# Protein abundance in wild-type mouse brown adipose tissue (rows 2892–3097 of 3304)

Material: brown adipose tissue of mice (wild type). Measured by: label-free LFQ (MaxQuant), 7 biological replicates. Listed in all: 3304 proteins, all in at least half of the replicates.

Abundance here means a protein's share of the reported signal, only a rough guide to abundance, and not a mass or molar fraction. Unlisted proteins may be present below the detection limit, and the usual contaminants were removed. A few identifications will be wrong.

2892. Proliferating cell nuclear antigen (Pcna) [P17918] — 15 ppm, found in 5 of 7
2893. Glutathione S-transferase Mu 7 (Gstm7) [Q80W21] — 15 ppm, found in 6 of 7
2894. Heterogeneous nuclear ribonucleoprotein H3 (Hnrnph3) [D3Z3N4] — 15 ppm
2895. Retinol dehydrogenase 11 (Rdh11) [Q9QYF1] — 15 ppm, found in 6 of 7
2896. GTPase Era, mitochondrial (Eral1) [Q9CZU4] — 15 ppm
2897. Protein BRICK1 (Brk1) [Q91VR8] — 15 ppm, found in 6 of 7
2898. Transcriptional coactivator YAP1 (Yap1) [P46938] — 15 ppm
2899. Cleavage stimulation factor subunit 2 (Cstf2/Cstf2t) [Q8BIQ5] — 15 ppm, found in 6 of 7
2900. Striatin (Strn) [O55106] — 15 ppm, found in 6 of 7
2901. Transportin-2 (Tnpo2) [Q99LG2] — 15 ppm
2902. NudC domain-containing protein 2 (Nudcd2) [Q9CQ48] — 15 ppm
2903. Zinc finger protein-like 1 (Zfpl1) [Q9DB43] — 15 ppm, found in 6 of 7
2904. Phosphoacetylglucosamine mutase (Pgm3) [Q9CYR6] — 15 ppm
2905. Large ribosomal subunit protein mL52 (Mrpl52) [Q9D0Y8] — 15 ppm, found in 4 of 7
2906. E3 ubiquitin-protein ligase CHIP (Stub1) [Q9WUD1] — 15 ppm, found in 5 of 7
2907. MIF4G domain-containing protein (Mif4gd) [Q3UBZ5] — 15 ppm
2908. TBC1 domain family member 9B (Tbc1d9b) [Q5SVR0] — 15 ppm
2909. RWD domain-containing protein 1 (Rwdd1) [Q9CQK7] — 15 ppm, found in 5 of 7
2910. Mpv17-like protein 2 (Mpv17l2) [Q8VIK2] — 15 ppm, found in 4 of 7
2911. Septin-4 (Septin4) [P28661] — 15 ppm, found in 4 of 7
2912. Platelet factor 4 (Pf4) [Q9Z126] — 15 ppm, found in 5 of 7
2913. UDP-glucose 6-dehydrogenase (Ugdh) [O70475] — 15 ppm, found in 4 of 7
2914. Motile sperm domain-containing protein 1 (Mospd1) [Q8VEL0] — 15 ppm
2915. DNA-directed RNA polymerases I, II, and III subunit RPABC3 (Polr2h) [Q923G2] — 15 ppm
2916. Molybdenum cofactor biosynthesis protein 1 (Mocs1) [Q5RKZ7] — 15 ppm
2917. Tripartite motif-containing protein 72 (Trim72) [Q1XH17] — 15 ppm, found in 5 of 7
2918. Neuroblastoma amplified sequence (Nbas) [E9Q411] — 15 ppm
2919. Cadherin-2 (Cdh2) [P15116] — 15 ppm, found in 4 of 7
2920. Sodium-dependent noradrenaline transporter (Slc6a2) [O55192] — 15 ppm, found in 5 of 7
2921. Plasma membrane calcium-transporting ATPase 4 (Atp2b4) [Q6Q477] — 15 ppm
2922. Phospholipid-transporting ATPase 11C (Atp11c) [Q9QZW0] — 15 ppm, found in 6 of 7
2923. Tight junction protein 2 (Tjp2) [Q9Z0U1] — 15 ppm, found in 5 of 7
2924. FACT complex subunit SPT16 (Supt16h) [Q920B9] — 15 ppm
2925. Coiled-coil domain-containing protein 127 (Ccdc127) [Q3TC33] — 15 ppm, found in 6 of 7
2926. Protein mono-ADP-ribosyltransferase PARP3 (Parp3) [Q3ULW8] — 15 ppm
2927. Protein FAM91A1 (Fam91a1) [Q3UVG3] — 15 ppm, found in 6 of 7
2928. Protein YIPF5 (Yipf5) [Q9EQQ2] — 15 ppm, found in 5 of 7
2929. Ubiquilin-4 (Ubqln4) [Q99NB8] — 15 ppm
2930. Cullin-4B (Cul4b) [A2A432] — 15 ppm
2931. Putative pre-mRNA-splicing factor ATP-dependent RNA helicase DHX32 (Dhx32) [Q8BZS9] — 14 ppm, found in 5 of 7
2932. Ubiquitin carboxyl-terminal hydrolase MINDY-1 (Mindy1) [Q76LS9] — 14 ppm, found in 5 of 7
2933. Thiopurine S-methyltransferase (Tpmt) [O55060] — 14 ppm
2934. Igh protein (Igh) [Q58E56] — 14 ppm, found in 5 of 7
2935. (E3-independent) E2 ubiquitin-conjugating enzyme UBE2O (Ube2o) [Q6ZPJ3] — 14 ppm, found in 6 of 7
2936. Nestin (Nes) [Q6P5H2] — 14 ppm
2937. Immunity-related GTPase family M protein 1 (Irgm1) [Q60766] — 14 ppm
2938. Torsin-1B (Tor1b) [Q9ER41] — 14 ppm, found in 6 of 7
2939. Cholinesterase (Bche) [Q03311] — 14 ppm, found in 5 of 7
2940. Asparaginyl-tRNA synthetase (Nars2) [Q8BGV0] — 14 ppm
2941. Estradiol 17 beta-dehydrogenase 5 (Akr1c6) [P70694] — 14 ppm, found in 4 of 7
2942. Phosphatidylinositol 4-kinase type 2-alpha (Pi4k2a) [Q2TBE6] — 14 ppm
2943. Protein PRRC2C (Prrc2c) [Q3TLH4] — 14 ppm
2944. Neuronal growth regulator 1 (Negr1) [Q80Z24] — 14 ppm, found in 5 of 7
2945. Superkiller complex protein 3 (Skic3) [F8VPK0] — 14 ppm
2946. Inositol-3-phosphate synthase 1 (Isyna1) [Q9JHU9] — 14 ppm, found in 6 of 7
2947. Synaptic vesicle membrane protein VAT-1 homolog-like (Vat1l) [Q80TB8] — 14 ppm, found in 6 of 7
2948. Cytosolic 5'-nucleotidase 3A (Nt5c3a) [Q9D020] — 14 ppm
2949. Palladin (Palld) [Q9ET54] — 14 ppm
2950. Lysocardiolipin acyltransferase 1 (Lclat1) [Q3UN02] — 14 ppm, found in 5 of 7
2951. Transforming growth factor beta-1-induced transcript 1 protein (Tgfb1i1) [Q62219] — 14 ppm
2952. Rho guanine nucleotide exchange factor 2 (Arhgef2) [Q60875] — 14 ppm, found in 6 of 7
2953. Tubulin gamma-2 chain (Tubg2/Tubg1) [Q8VCK3] — 14 ppm, found in 5 of 7
2954. Pleiotropic regulator 1 (Plrg1) [Q922V4] — 14 ppm, found in 5 of 7
2955. Fructose-1,6-bisphosphatase 1 (Fbp1) [Q9QXD6] — 14 ppm, found in 4 of 7
2956. Coiled-coil domain-containing protein 22 (Ccdc22) [Q9JIG7] — 14 ppm
2957. Golgi-specific brefeldin A-resistance guanine nucleotide exchange factor 1 (Gbf1) [Q6DFZ1] — 14 ppm
2958. Magnesium transporter MRS2 homolog, mitochondrial (Mrs2) [Q5NCE8] — 14 ppm
2959. Neudesin (Nenf) [Q9CQ45] — 14 ppm, found in 5 of 7
2960. Ubiquilin-2 (Ubqln2) [Q9QZM0] — 14 ppm
2961. Proton channel OTOP1 (Otop1) [Q80VM9] — 14 ppm, found in 5 of 7
2962. 5-formyltetrahydrofolate cyclo-ligase (Mthfs) [Q9D110] — 14 ppm, found in 6 of 7
2963. mRNA export factor (Rae1) [Q8C570] — 14 ppm
2964. 4'-phosphopantetheine phosphatase (Pank4) [Q80YV4] — 14 ppm
2965. Peripherin (Prph) [P15331] — 14 ppm, found in 6 of 7
2966. Antigen-presenting glycoprotein CD1d1 (Cd1d1) [P11609] — 14 ppm, found in 5 of 7
2967. Cell division cycle 5-like protein (Cdc5l) [Q6A068] — 14 ppm, found in 6 of 7
2968. Protein bicaudal D homolog 2 (Bicd2) [Q921C5] — 14 ppm, found in 6 of 7
2969. Bcl-2 homologous antagonist/killer (Bak1) [O08734] — 14 ppm, found in 6 of 7
2970. Ubiquitin-like modifier-activating enzyme 6 (Uba6) [Q8C7R4] — 14 ppm
2971. Rab3 GTPase-activating protein non-catalytic subunit (Rab3gap2) [Q8BMG7] — 14 ppm
2972. Rab3 GTPase-activating protein catalytic subunit (Rab3gap1) [Q80UJ7] — 14 ppm
2973. U8 snoRNA-decapping enzyme (Nudt16) [Q6P3D0] — 14 ppm, found in 6 of 7
2974. Diphthine methyl ester synthase (Dph5) [Q9CWQ0] — 14 ppm, found in 6 of 7
2975. DNA-directed RNA polymerase II subunit RPB2 (Polr2b) [Q8CFI7] — 14 ppm
2976. Heat shock factor-binding protein 1 (Hsbp1) [Q9CQZ1] — 14 ppm, found in 6 of 7
2977. Mothers against decapentaplegic homolog 2 (Smad2/Smad3/Smad9) [Q62432] — 14 ppm
2978. Exocyst complex component 7 (Exoc7) [O35250] — 14 ppm
2979. Trimeric intracellular cation channel type B (Tmem38b) [Q9DAV9] — 14 ppm, found in 4 of 7
2980. DnaJ homolog subfamily B member 1 (Dnajb1) [Q9QYJ3] — 14 ppm, found in 6 of 7
2981. Protein flightless-1 homolog (Flii) [Q9JJ28] — 14 ppm
2982. 5'-AMP-activated protein kinase subunit gamma-2 (Prkag2) [Q91WG5] — 14 ppm, found in 6 of 7
2983. Cyclin-G-associated kinase (Gak) [Q99KY4] — 14 ppm
2984. Peptide-N(4)-(N-acetyl-beta-glucosaminyl)asparagine amidase (Ngly1) [Q9JI78] — 14 ppm
2985. Protein RCC2 (Rcc2) [Q8BK67] — 14 ppm, found in 5 of 7
2986. Plexin domain-containing protein 2 (Plxdc2) [Q9DC11] — 14 ppm, found in 4 of 7
2987. UPF0696 protein C11orf68 homolog (Bles03) [Q8VD62] — 14 ppm, found in 6 of 7
2988. Peptidyl-prolyl cis-trans isomerase FKBP9 (Fkbp9) [Q9Z247] — 14 ppm, found in 5 of 7
2989. Sideroflexin-2 (Sfxn2) [Q925N2] — 14 ppm
2990. Coronin-2B (Coro2b) [Q8BH44] — 14 ppm
2991. Nuclear RNA export factor 1 (Nxf1) [Q99JX7] — 14 ppm, found in 6 of 7
2992. YTH domain-containing family protein 3 (Ythdf3) [Q8BYK6] — 14 ppm, found in 5 of 7
2993. SCY1-like protein 2 (Scyl2) [Q8CFE4] — 14 ppm, found in 6 of 7
2994. DnaJ homolog subfamily C member 25 (Dnajc25) [A2ALW5] — 14 ppm, found in 6 of 7
2995. Golgi SNAP receptor complex member 1 (Gosr1) [O88630] — 14 ppm, found in 5 of 7
2996. Collagen alpha-2(IV) chain (Col4a2) [P08122] — 14 ppm, found in 5 of 7
2997. FAS-associated factor 1 (Faf1) [P54731] — 14 ppm
2998. SEC24 homolog B, COPII coat complex component (Sec24b) [Q80ZX0] — 13 ppm, found in 6 of 7
2999. Ran-binding protein 3 (Ranbp3) [Q9CT10] — 13 ppm
3000. Guanine nucleotide-binding protein subunit beta-5 (Gnb5) [P62881] — 13 ppm
3001. DBIRD complex subunit ZNF326 (Znf326) [O88291] — 13 ppm, found in 5 of 7
3002. Vacuolar protein sorting-associated protein 33A (Vps33a) [Q9D2N9] — 13 ppm, found in 6 of 7
3003. Charged multivesicular body protein 7 (Chmp7) [Q8R1T1] — 13 ppm
3004. CLIP-associating protein 2 (Clasp2) [Q8BRT1] — 13 ppm
3005. Regulatory-associated protein of mTOR (Rptor) [Q8K4Q0] — 13 ppm, found in 5 of 7
3006. Ferredoxin-2, mitochondrial (Fdx2) [Q9CPW2] — 13 ppm
3007. Cyclin-Y (Ccny) [Q8BGU5] — 13 ppm, found in 6 of 7
3008. Histone-lysine N-methyltransferase Smyd1 (Smyd1) [P97443] — 13 ppm, found in 4 of 7
3009. Zinc finger and BTB domain-containing protein 20 (Zbtb20) [Q8K0L9] — 13 ppm, found in 6 of 7
3010. Rho GTPase-activating protein 18 (Arhgap18) [Q8K0Q5] — 13 ppm
3011. Nuclear autoantigenic sperm protein (Nasp) [Q99MD9] — 13 ppm
3012. E3 ubiquitin-protein ligase HECTD1 (Hectd1) [Q69ZR2] — 13 ppm
3013. La-related protein 4 (Larp4) [Q8BWW4] — 13 ppm
3014. Optineurin (Optn) [Q8K3K8] — 13 ppm, found in 5 of 7
3015. Ufm1-specific protease 2 (Ufsp2) [Q99K23] — 13 ppm
3016. Trafficking protein particle complex subunit 13 (Trappc13) [Q3TIR1] — 13 ppm
3017. ATP-dependent RNA helicase DHX29 (Dhx29) [Q6PGC1] — 13 ppm
3018. 3-ketoacyl-CoA thiolase B, peroxisomal (Acaa1b) [Q8VCH0] — 13 ppm, found in 4 of 7
3019. Serine/threonine-protein kinase Nek9 (Nek9) [Q8K1R7] — 13 ppm, found in 5 of 7
3020. STE20-like serine/threonine-protein kinase (Slk) [O54988] — 13 ppm
3021. Trans-Golgi network integral membrane protein 1 (Tgoln1/Tgoln2) [Q62313] — 13 ppm, found in 5 of 7
3022. Peroxisomal acyl-coenzyme A oxidase 3 (Acox3) [Q9EPL9] — 13 ppm
3023. Transcription elongation factor SPT5 (Supt5h) [O55201] — 13 ppm, found in 6 of 7
3024. Protein 4.2 (Epb42) [P49222] — 13 ppm
3025. Cold-inducible RNA-binding protein (Cirbp) [P60824] — 13 ppm, found in 4 of 7
3026. Mitogen-activated protein kinase 9 (Mapk9) [Q9WTU6] — 13 ppm, found in 6 of 7
3027. Long-chain fatty acid transport protein 4 (Slc27a4) [Q91VE0] — 13 ppm
3028. Enhancer of mRNA-decapping protein 4 (Edc4) [Q3UJB9] — 13 ppm, found in 5 of 7
3029. Protein sel-1 homolog 1 (Sel1l) [Q9Z2G6] — 13 ppm, found in 5 of 7
3030. Thioredoxin reductase-like selenoprotein T (Selenot) [P62342] — 13 ppm, found in 4 of 7
3031. Zinc-regulated GTPase metalloprotein activator 1 (Zng1) [Q8VEH6] — 13 ppm, found in 6 of 7
3032. Superkiller complex protein 2 (Skic2) [Q6NZR5] — 13 ppm
3033. Ubiquitin carboxyl-terminal hydrolase 47 (Usp47) [Q8BY87] — 13 ppm
3034. Acyl-coenzyme A thioesterase MBLAC2 (Mblac2) [Q8BL86] — 13 ppm, found in 6 of 7
3035. UBX domain-containing protein 6 (Ubxn6) [Q99PL6] — 13 ppm, found in 5 of 7
3036. Rho GTPase-activating protein 17 (Arhgap17) [Q3UIA2] — 13 ppm
3037. Procollagen-lysine,2-oxoglutarate 5-dioxygenase 1 (Plod1) [Q9R0E2] — 13 ppm
3038. Protein furry homolog (Fry) [E9Q8I9] — 13 ppm, found in 5 of 7
3039. High mobility group protein B2 (Hmgb2) [P30681] — 13 ppm, found in 4 of 7
3040. Protein ITPRID2 (Itprid2) [Q922B9] — 13 ppm
3041. 5'-deoxynucleotidase HDDC2 (Hddc2) [Q3SXD3] — 13 ppm, found in 5 of 7
3042. Thrombomodulin (Thbd) [P15306] — 13 ppm
3043. Zinc finger CCCH domain-containing protein 18 (Zc3h18) [Q0P678] — 12 ppm, found in 6 of 7
3044. Histone deacetylase 2 (Hdac2) [P70288] — 12 ppm
3045. All-trans-retinol 13,14-reductase (Retsat) [Q64FW2] — 12 ppm, found in 5 of 7
3046. Myosin-binding protein H (Mybph) [P70402] — 12 ppm, found in 4 of 7
3047. TraB domain-containing protein (Trabd) [Q99JY4] — 12 ppm
3048. Formin-like protein 3 (Fmnl3) [Q6ZPF4] — 12 ppm, found in 6 of 7
3049. Nuclear distribution protein nudE-like 1 (Ndel1/Nde1) [Q9ERR1] — 12 ppm
3050. Myotubularin (Mtm1) [Q9Z2C5] — 12 ppm, found in 6 of 7
3051. MMS19 nucleotide excision repair protein homolog (Mms19) [Q9D071] — 12 ppm
3052. E3 ubiquitin-protein ligase RNF213 (Rnf213) [E9Q555] — 12 ppm
3053. Leucine carboxyl methyltransferase 1 (Lcmt1) [A2RTH5] — 12 ppm, found in 5 of 7
3054. Ubiquitin carboxyl-terminal hydrolase 19 (Usp19) [Q3UJD6] — 12 ppm
3055. Nuclear cap-binding protein subunit 1 (Ncbp1) [Q3UYV9] — 12 ppm, found in 4 of 7
3056. EH domain-binding protein 1-like protein 1 (Ehbp1l1) [Q99MS7] — 12 ppm, found in 5 of 7
3057. Sequestosome-1 (Sqstm1) [Q64337] — 12 ppm, found in 5 of 7
3058. Protein transport protein Sec16A (Sec16a) [E9QAT4] — 12 ppm
3059. Mitochondrial inner membrane protease subunit 2 (Immp2l) [Q8BPT6] — 12 ppm, found in 5 of 7
3060. Mevalonate kinase (Mvk) [Q9R008] — 12 ppm
3061. ARF GTPase-activating protein GIT2 (Git2) [Q9JLQ2] — 12 ppm
3062. Multidrug resistance-associated protein 1 (Abcc1) [O35379] — 12 ppm
3063. E3 ubiquitin-protein ligase KCMF1 (Kcmf1) [Q80UY2] — 12 ppm
3064. Replication protein A 70 kDa DNA-binding subunit (Rpa1) [Q8VEE4] — 12 ppm, found in 5 of 7
3065. Syntaxin-binding protein 2 (Stxbp2) [Q64324] — 12 ppm
3066. Quinone oxidoreductase-like protein 1 (Cryzl1) [Q921W4] — 12 ppm, found in 5 of 7
3067. Rho-associated protein kinase 1 (Rock1) [P70335] — 12 ppm, found in 5 of 7
3068. Vacuolar protein sorting-associated protein 16 homolog (Vps16) [Q920Q4] — 12 ppm, found in 5 of 7
3069. Probable proline--tRNA ligase, mitochondrial (Pars2) [Q8CFI5] — 12 ppm, found in 5 of 7
3070. Sec1 family domain-containing protein 2 (Scfd2) [Q8BTY8] — 12 ppm, found in 5 of 7
3071. Prefoldin subunit 4 (Pfdn4) [Q3UWL8] — 12 ppm, found in 4 of 7
3072. Nuclear pore complex protein Nup54 (Nup54) [Q8BTS4] — 12 ppm, found in 5 of 7
3073. Protein EFR3 homolog A (Efr3a) [Q8BG67] — 12 ppm
3074. Major prion protein (Prnp) [P04925] — 12 ppm
3075. 5'-3' exoribonuclease 2 (Xrn2) [Q9DBR1] — 12 ppm, found in 6 of 7
3076. UDP-N-acetylhexosamine pyrophosphorylase-like protein 1 (Uap1l1) [Q3TW96] — 12 ppm, found in 6 of 7
3077. Scavenger receptor cysteine-rich type 1 protein M130 (Cd163) [Q2VLH6] — 12 ppm, found in 6 of 7
3078. N-acetyltaurine hydrolase (Pter) [Q60866] — 12 ppm, found in 6 of 7
3079. ADP-ribosylation factor GTPase-activating protein 1 (Arfgap1) [Q9EPJ9] — 12 ppm, found in 5 of 7
3080. Protein MON2 homolog (Mon2) [Q80TL7] — 12 ppm
3081. Ras GTPase-activating protein 1 (Rasa1) [Q91YX7] — 12 ppm
3082. Ephrin-B1 (Efnb1) [P52795] — 12 ppm, found in 4 of 7
3083. Importin-4 (Ipo4) [Q8VI75] — 12 ppm
3084. Zinc finger CCCH-type antiviral protein 1 (Zc3hav1) [Q3UPF5] — 12 ppm, found in 6 of 7
3085. HBS1-like protein (Hbs1l) [Q69ZS7] — 12 ppm
3086. Cation-independent mannose-6-phosphate receptor (Igf2r) [Q07113] — 11 ppm, found in 6 of 7
3087. Ubiquitin carboxyl-terminal hydrolase 39 (Usp39) [Q3TIX9] — 11 ppm, found in 5 of 7
3088. Protein FAM98A (Fam98a) [Q3TJZ6] — 11 ppm, found in 4 of 7
3089. DDRGK domain-containing protein 1 (Ddrgk1) [Q80WW9] — 11 ppm
3090. RNA cytosine C(5)-methyltransferase NSUN2 (Nsun2) [Q1HFZ0] — 11 ppm, found in 6 of 7
3091. Hsp70-binding protein 1 (Hspbp1) [Q99P31] — 11 ppm, found in 5 of 7
3092. Splicing factor 3B subunit 4 (Sf3b4) [Q8QZY9] — 11 ppm, found in 5 of 7
3093. Endoglin (Eng) [Q63961] — 11 ppm
3094. Brain acid soluble protein 1 (Basp1) [Q91XV3] — 11 ppm
3095. Dihydroxyacetone phosphate acyltransferase (Gnpat) [P98192] — 11 ppm, found in 6 of 7
3096. AMP deaminase 1 (Ampd1) [Q3V1D3] — 11 ppm, found in 5 of 7
3097. Cordon-bleu protein-like 1 (Cobll1) [Q3UMF0] — 11 ppm